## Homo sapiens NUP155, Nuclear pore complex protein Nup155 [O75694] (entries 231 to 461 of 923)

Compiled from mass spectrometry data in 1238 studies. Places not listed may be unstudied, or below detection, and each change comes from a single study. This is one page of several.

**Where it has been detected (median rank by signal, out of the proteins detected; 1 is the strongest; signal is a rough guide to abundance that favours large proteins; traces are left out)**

ME-1 cells — no. 1000 of 5800 (1 study)
KM12L4a cells — no. 1000 of 5600 (1 study)
MM6 cells — no. 1000 of 5900 (1 study)
MOLT-16 cells — no. 780 of 3400 (1 study)
WaGa cells (Homo sapiens with Merkel cell polyomavirus) — no. 870 of 4200 (1 study)
UPMM2 cells — no. 730 of 3000 (1 study)
CuFi-5 cells — no. 810 of 3700 (1 study)
fibroblasts — no. 1000 of 5700 (6 studies, 650 to 2600)
P12-ICHIKAWA cells — no. 780 of 3300 (1 study)
fibroblasts (Homo sapiens with human cytomegalovirus) — no. 1100 of 6600 (1 study)
SK-N-BE(2) cells — no. 1100 of 6600 (2 studies, 600 to 1600)
OVCAR-8 cells — no. 1100 of 6000 (3 studies, 650 to 1300)
U2OS cells — no. 940 of 4800 (20 studies, middle half 560 to 1200)
H9 embryonic stem cells — no. 920 of 4600 (1 study)
LOUCY cells — no. 820 of 3600 (1 study)
K029A cells — no. 1100 of 6600 (1 study)
HT-1080 cells — no. 970 of 5000 (5 studies, 540 to 1900)
naive T cells — no. 1000 of 5400 (1 study)
CD34+ bone marrow cells — no. 880 of 4100 (1 study)
U937 cells — no. 1000 of 5400 (6 studies, 850 to 2500)
MV4-11 cells — no. 1100 of 6300 (6 studies, 820 to 1500)
JSQ-3 cells — no. 780 of 3300 (1 study)
SK-N-SH cells (Homo sapiens with West Nile virus) — no. 780 of 3200 (1 study)
Calu-3 cells (Homo sapiens with Severe acute respiratory syndrome coronavirus 2) — no. 1200 of 7400 (4 studies, 770 to 2400)
Mono-Mac-6 cells — no. 1100 of 6000 (1 study)
DAOY cells — no. 1100 of 5900 (2 studies, 610 to 1500)
BT12 cells — no. 670 of 2400 (1 study)
HK-2 cells — no. 950 of 4600 (2 studies, 890 to 1000)
medulloblastoma — no. 1200 of 7700 (2 studies, 1000 to 1400)
CD4+CCR6+ T cells — no. 990 of 5000 (1 study)
HPNE cells — no. 980 of 4900 (1 study)
ES-2 cells — no. 970 of 4800 (1 study)
iPSC-derived podocytes — no. 820 of 3400 (1 study)
LS1034 cells — no. 1200 of 7900 (1 study)
NBL-S cells — no. 880 of 3900 (1 study)
PEER cells — no. 820 of 3400 (1 study)
midbrain organoids — no. 1100 of 6300 (1 study)
VCaP cells — no. 1100 of 6300 (2 studies, 950 to 1300)
H292 cells — no. 590 of 1700 (1 study)
HepAD38 cells — no. 950 of 4400 (1 study)
CD8+ CAR-T cells — no. 1100 of 6400 (1 study)
Caco-2 cells (Homo sapiens with Severe acute respiratory syndrome coronavirus 2) — no. 1000 of 5100 (4 studies, 640 to 1500)
LP-1 cells — no. 1300 of 8100 (1 study)
MDA-MB-435 cells — no. 650 of 2000 (1 study)
SK-MEL-147 cells — no. 1300 of 8000 (1 study)
SW480 and SW620 cells — no. 870 of 3700 (1 study)
92-1 cells — no. 780 of 2900 (1 study)
SW48 cells — no. 840 of 3400 (1 study)
iPSC-derived myoblasts — no. 1100 of 5700 (1 study)
MDA-MB-231 cells — no. 940 of 4200 (39 studies, middle half 700 to 1300)
JJN-3 cells — no. 1300 of 8400 (1 study)
Caki-1 cells — no. 770 of 2800 (2 studies, 620 to 930)
induced neurons — no. 1100 of 5900 (5 studies, 1000 to 2000)
MOLM-13 cells — no. 1000 of 4800 (4 studies, 480 to 1500)
GSC456 glioblastoma stem cells — no. 1200 of 7000 (1 study)
epidermis — no. 740 of 2400 (2 studies, 270 to 1200)
pancreatic stellate cells — no. 970 of 4200 (1 study)
ALL-SIL cells — no. 860 of 3300 (1 study)
CHME3 cells — no. 920 of 3800 (1 study)
SCC61 cells — no. 860 of 3300 (1 study)
EGI-1 cells — no. 1100 of 5800 (1 study)
Kasumi-1 cells — no. 1000 of 4500 (3 studies, 860 to 1500)
iPSC-derived cardiomyocytes — no. 1200 of 6200 (5 studies, 400 to 2300)
MRC-5 cells — no. 1000 of 4700 (2 studies, 760 to 1300)
BT-474 cells — no. 1200 of 5800 (4 studies, 560 to 2100)
ChiPS4 cells — no. 940 of 3900 (1 study)
peripheral blood leukocytes — no. 970 of 4100 (1 study)
A2780 cells — no. 1300 of 7300 (3 studies, 1100 to 1500)
N/TERT keratinocytes — no. 1000 of 4700 (1 study)
SK-BR-3 cells — no. 1100 of 5600 (3 studies, 480 to 3700)
retinal pigment epithelium — no. 1300 of 7100 (1 study)
AC16 cells — no. 1200 of 6500 (2 studies)
SK-MEL-239 cells — no. 1000 of 4700 (1 study)
ovarian tumor — no. 1300 of 7300 (3 studies, 1200 to 1700)
T-ALL cells — no. 1300 of 7500 (1 study)
Jurkat cells — no. 1200 of 6200 (17 studies, middle half 890 to 1600)
T24 cells — no. 1000 of 4400 (4 studies, 370 to 1600)
LNCaP cells — no. 1100 of 5000 (8 studies, middle half 720 to 1100)
MelJuSo cells — no. 1100 of 5000 (2 studies, 830 to 1400)
OCI-AML3 cells — no. 1000 of 4300 (3 studies, 880 to 1600)
T47D cells — no. 1000 of 4300 (8 studies, middle half 880 to 1400)
hematopoietic stem cells — no. 910 of 3500 (1 study)
NCI-H292 cells — no. 700 of 2000 (1 study)
K562 cells — no. 1200 of 5900 (24 studies, middle half 770 to 1400)
SH-SY5Y cells — no. 1300 of 7100 (15 studies, middle half 750 to 1500)
A549 cells — no. 1200 of 6300 (26 studies, middle half 940 to 1600)
placenta barrier model — no. 1300 of 7000 (1 study)
2102Ep cells — no. 890 of 3200 (1 study)
iPSC-derived endothelial cells — no. 1300 of 6700 (1 study)
prostate cancer cells — no. 1400 of 8400 (2 studies, 600 to 2300)
HaCaT cells (Homo sapiens with Human alphaherpesvirus 1) — no. 1200 of 5800 (1 study)
BJ-5ta cells — no. 1300 of 6400 (1 study)
pericytes — no. 1300 of 6500 (1 study)
thymus — no. 880 of 3100 (1 study)
cancer-associated fibroblasts — no. 1300 of 6700 (2 studies, 1200 to 1400)
Caco-2 cells — no. 1100 of 5200 (5 studies, 840 to 2100)
brain microvascular endothelial cells — no. 1100 of 4900 (5 studies, 1000 to 1800)
neural stem cells — no. 1500 of 8400 (2 studies, 1200 to 1800)
neuroblastoma cells — no. 830 of 2700 (2 studies, 580 to 1100)
OPM-2 cells — no. 1400 of 8100 (1 study)
BLM cells — no. 1400 of 7700 (1 study)
medulloblastoma tumor — no. 1500 of 8300 (1 study)
PeTa cells — no. 980 of 3700 (1 study)
KM12 cells — no. 1200 of 5500 (2 studies)
HFFF-TERT fibroblasts (Homo sapiens with Vaccinia virus) — no. 1400 of 6900 (2 studies, 1200 to 1500)
iPSC-derived midbrain progenitor cells — no. 1300 of 6700 (1 study)
Huh7 cells (Homo sapiens with Severe acute respiratory syndrome coronavirus 2) — no. 1200 of 5900 (2 studies, 550 to 1900)
KARPAS-45 cells — no. 940 of 3400 (1 study)
bronchial epithelial cells — no. 1100 of 4600 (2 studies, 770 to 1400)
metastatic pancreatic ductal adenocarcinoma tumor — no. 1400 of 7000 (1 study)
22Rv1 cells — no. 1200 of 5100 (9 studies, middle half 880 to 1500)
HFFF-TERT fibroblasts — no. 1400 of 6900 (2 studies, 1100 to 1600)
NT2 cells — no. 1300 of 6100 (2 studies, 1100 to 1400)
KURAMOCHI cells — no. 1200 of 5100 (1 study)
HFF cells infected with parasites (Toxoplasma gondii with Homo sapiens) — no. 1000 of 4000 (1 study)
QBI-293 cells — no. 1400 of 7000 (1 study)
placental villi (Homo sapiens with Zika virus) — no. 930 of 3200 (1 study)
CD4+ T cells — no. 1200 of 5200 (4 studies, 550 to 1400)
NCM460 cells — no. 600 of 1300 (1 study)
intestinal organoid monolayers (Homo sapiens with microbial community) — no. 1300 of 6300 (1 study)
HepG2 cells — no. 1300 of 6000 (20 studies, middle half 1100 to 1800)
LS174T cells — no. 1100 of 4700 (2 studies, 810 to 1500)
A431 cells — no. 1300 of 6200 (4 studies, 750 to 1900)
HBEC3-KT cells — no. 1100 of 4600 (1 study)
HPB-ALL cells — no. 940 of 3200 (1 study)
HSB-2 cells — no. 960 of 3300 (1 study)
LUHMES cells — no. 1100 of 4700 (2 studies, 1100 to 1200)
placental villi — no. 950 of 3200 (1 study)
Caki-2 cells — no. 960 of 3300 (1 study)
imBMEP-A cells — no. 990 of 3500 (1 study)
DLD-1 cells — no. 1000 of 3800 (9 studies, middle half 940 to 1100)
MRC-5 cells (Homo sapiens with Simian adenovirus Y25 with Severe acute respiratory syndrome coronavirus 2) — no. 1300 of 5900 (1 study)
SW1990 cells — no. 1400 of 7000 (1 study)
OE33 cells — no. 1100 of 4600 (2 studies, 540 to 1700)
HK-2 cells (Homo sapiens with Severe acute respiratory syndrome coronavirus 2) — no. 1100 of 4300 (1 study)
WM-266-4 cells — no. 840 of 2500 (1 study)
kidney tubulointerstitium — no. 1400 of 6800 (1 study)
H441 cells — no. 1500 of 7600 (3 studies, 1200 to 1800)
RPE1 cells — no. 1200 of 4600 (3 studies, 1100 to 1600)
valve interstitial cells — no. 1500 of 7600 (1 study)
pancreatic duct-like organoids — no. 1200 of 5200 (2 studies, 1200 to 1300)
MEG-01 cells — no. 1500 of 7300 (2 studies, 1400 to 1600)
ECRF24 cells — no. 1000 of 3300 (1 study)
786-O cells — no. 760 of 1900 (2 studies, 650 to 870)
NCI-H1650 cells — no. 1000 of 3300 (1 study)
LX-2 cells — no. 1500 of 7300 (2 studies, 1300 to 1700)
CD8+ T cells — no. 920 of 2800 (2 studies, 890 to 950)
subcutaneous adipose tissue — no. 1100 of 3900 (1 study)
MM.1S cells — no. 1300 of 5600 (8 studies, middle half 1200 to 1800)
ACHN cells — no. 1000 of 3400 (1 study)
OVSAHO cells — no. 1200 of 5000 (1 study)
iPSC-derived astrocytes — no. 1500 of 6800 (4 studies, 840 to 2700)
cerebral organoids — no. 1300 of 5700 (8 studies, middle half 960 to 1800)
hCMEC/D3 cells — no. 1300 of 5500 (2 studies, 1100 to 1500)
CaOV3 cells — no. 1300 of 5000 (1 study)
MKL-1 cells (Homo sapiens with Merkel cell polyomavirus) — no. 1100 of 3900 (1 study)
HEK293T cells (Homo sapiens with Human immunodeficiency virus 2) — no. 530 of 890 (1 study)
NB1 cells — no. 1600 of 8300 (2 studies, 1400 to 1900)
hepatic stellate cells — no. 1400 of 6400 (1 study)
IGROV1 cells — no. 1300 of 5200 (1 study)
MO3.13 cells — no. 730 of 1700 (3 studies, 640 to 930)
monocytes (Homo sapiens with Zika virus) — no. 950 of 2800 (1 study)
SUIT-2.028 cells — no. 740 of 1700 (1 study)
skin tumor — no. 1400 of 6500 (1 study)
A431/CCKBR cells — no. 1100 of 3500 (1 study)
testis — no. 1400 of 5700 (1 study)
NCH82 cells — no. 910 of 2600 (1 study)
MKN cells — no. 840 of 2200 (1 study)
U-87 MG cells — no. 1300 of 5200 (4 studies, 1000 to 1400)
SiHa cells — no. 680 of 1400 (1 study)
1411H cells — no. 830 of 2100 (1 study)
THP-1 cells — no. 1200 of 4400 (20 studies, middle half 820 to 1400)
HMy2.C1R cells — no. 1600 of 7700 (1 study)
intermediate monocytes — no. 1200 of 4100 (1 study)
Huh1 cells — no. 1400 of 5900 (2 studies, 390 to 2400)
colorectal cancer organoids — no. 1400 of 6200 (3 studies, 1300 to 1500)
dermis — no. 920 of 2500 (2 studies, 180 to 1700)
patient-derived tumoroids — no. 1500 of 6600 (1 study)
MCF-7 cells — no. 1300 of 4700 (29 studies, middle half 980 to 1800)
BJ fibroblasts — no. 920 of 2500 (1 study)
B cells — no. 1300 of 4900 (2 studies)
patient-derived glioblastoma cells — no. 1200 of 4100 (1 study)
AsPC-1 cells — no. 1200 of 4000 (3 studies, 1200 to 1700)
WPMY-1 cells — no. 1000 of 3100 (1 study)
intestinal epithelial cell monolayers — no. 1400 of 5500 (1 study)
MD55A3 cells — no. 1600 of 7700 (1 study)
RC-K8 cells — no. 1700 of 7800 (1 study)
KMS-34 cells — no. 1300 of 4700 (1 study)
A549 cells (Homo sapiens with Severe acute respiratory syndrome coronavirus 2) — no. 1200 of 4100 (4 studies, 200 to 1900)
pericytes (Homo sapiens with Human immunodeficiency virus 1 with Severe acute respiratory syndrome coronavirus 2) — no. 1500 of 6500 (1 study)
HUVEC — no. 1500 of 6300 (6 studies, 740 to 1900)
HaCaT cells — no. 1200 of 3900 (7 studies, 880 to 1600)
OKF6/TERT1 cells — no. 1200 of 4100 (1 study)
KGN cells — no. 1200 of 4100 (3 studies, 1100 to 2300)
BE(2)-C cells — no. 1400 of 5400 (2 studies, 1100 to 1700)
RT-112 cells — no. 960 of 2600 (2 studies, 500 to 1400)
hepatic progenitor cells — no. 1100 of 3400 (1 study)
Tig120 fibroblasts — no. 1100 of 3500 (1 study)
LNCaP-abl cells — no. 820 of 1900 (1 study)
HD-MB03 cells — no. 1300 of 4300 (2 studies, 1200 to 1300)
Calu-3 cells — no. 1600 of 7400 (2 studies, 930 to 2400)
differentiated neural progenitor cells — no. 1500 of 5900 (1 study)
articular chondrocytes — no. 1600 of 7200 (1 study)
pancreatic neuroendocrine neoplasm — no. 1600 of 7000 (1 study)
EA.hy926 cells — no. 1700 of 7900 (2 studies, 1300 to 2100)
Panc-1 cells — no. 1400 of 5600 (8 studies, middle half 1100 to 1900)
bone marrow mesenchymal stromal cells — no. 1300 of 4800 (2 studies, 910 to 1800)
NCI-H929 cells — no. 1800 of 8500 (1 study)
ventricular zone — no. 980 of 2600 (1 study)
Hs 766T cells — no. 940 of 2400 (2 studies, 740 to 1100)
neural progenitor cells — no. 1600 of 6500 (4 studies, 1000 to 1800)
breast cell lines — no. 940 of 2300 (1 study)
cortical organoids — no. 1400 of 4900 (4 studies, 560 to 1500)
SQ20B cells — no. 1100 of 3200 (1 study)
HEL cells — no. 1400 of 5500 (1 study)
cultured adipocytes — no. 1500 of 6000 (1 study)
JHOC-5 cells — no. 1600 of 6900 (2 studies, 1500 to 1700)
lung — no. 1300 of 4700 (7 studies, 960 to 2400)
trophectoderm stem cells — no. 1100 of 3000 (1 study)
pericytes (Homo sapiens with Severe acute respiratory syndrome coronavirus 2) — no. 1600 of 6500 (1 study)
peripheral blood mononuclear cells — no. 1500 of 6100 (4 studies, 340 to 3200)
VL-17A cells — no. 1500 of 6100 (1 study)
foreskin fibroblasts — no. 1400 of 5100 (2 studies, 1200 to 1700)
iPSC-derived neural stem cells (Homo sapiens with Zika virus) — no. 770 of 1500 (1 study)
HSC-6 cells — no. 1100 of 3200 (1 study)
breast tumor — no. 1300 of 4400 (6 studies, 910 to 3200)
H1688 cells — no. 930 of 2200 (1 study)
C1R cells — no. 950 of 2200 (1 study)
IMR-90 cells — no. 1700 of 7500 (1 study)
AML cells — no. 1500 of 5800 (4 studies, 740 to 3500)
SeAx cells — no. 1200 of 3500 (1 study)